Title: RCJMB04_5c4, non-specific serine/threonine protein kinase in Gallus gallus

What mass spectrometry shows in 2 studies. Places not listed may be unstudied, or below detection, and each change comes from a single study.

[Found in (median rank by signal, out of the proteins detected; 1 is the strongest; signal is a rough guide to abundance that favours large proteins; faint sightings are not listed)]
breast muscle; no. 810 of 1300 (1 study)
chondrogenic micromass culture; no. 3700 of 5900 (1 study)

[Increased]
chondrogenic micromass cultures from chicken embryonic limb bud chondroprogenitor cells; day 15 vs day 1 of chondrogenic culture: 1.9x (n=3)